CELE_H01G02.1 – Apple domain-containing protein in Caenorhabditis elegans [E3W759]

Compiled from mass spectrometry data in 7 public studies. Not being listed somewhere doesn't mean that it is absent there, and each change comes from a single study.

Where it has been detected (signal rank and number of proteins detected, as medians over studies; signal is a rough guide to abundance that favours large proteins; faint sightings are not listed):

adult worm [no. 990 of 1900 (1 study)]
whole body [no. 2000 of 5100 (3 studies, 860 to 3100)]
whole organism [no. 1900 of 4200 (2 studies, 350 to 3500)]

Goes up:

adult day 10 vs adult day 5 — single whole adult Caenorhabditis elegans worms — 2x (n=10)
UV-B (60 mJ/cm2, 6 h) vs mock treatment — whole L1 larvae of Caenorhabditis elegans (wild type N2) — 2.6x (n=5)
day 15 vs day 1 of adulthood, wild type — whole adult C. elegans worms — 2.4x (n=4)
daf-2(e1370) vs wild type, both at day 15 of adulthood — whole adult C. elegans worms — 5.1x (n=4)
adult day 12 vs adult day 2, both control RNAi — whole adult Caenorhabditis elegans worms fed E. coli HT115 — 8.2x (n=5)

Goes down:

day 5 vs day 1 of adulthood, wild type — whole adult C. elegans worms — 1.6x (n=4)